== RPL34, Large ribosomal subunit protein eL34 in Equus caballus ==

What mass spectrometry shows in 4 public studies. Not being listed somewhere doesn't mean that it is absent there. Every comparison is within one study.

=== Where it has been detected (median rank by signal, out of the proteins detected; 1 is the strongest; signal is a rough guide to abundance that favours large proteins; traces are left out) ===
* articular cartilage | rank 410 of 3000 (1 study)
* endometrium | rank 560 of 2000 (1 study)
* left atrium | rank 930 of 4500 (1 study)
* left ventricle | rank 1100 of 4500 (1 study)
* right ventricle | rank 1200 of 4600 (1 study)
* right atrium | rank 1300 of 4800 (1 study)
* deep digital flexor tendon | rank 2000 of 3900 (1 study)
* common digital extensor tendon | rank 2400 of 3800 (1 study)
* superficial digital flexor tendon | rank 3000 of 4600 (1 study)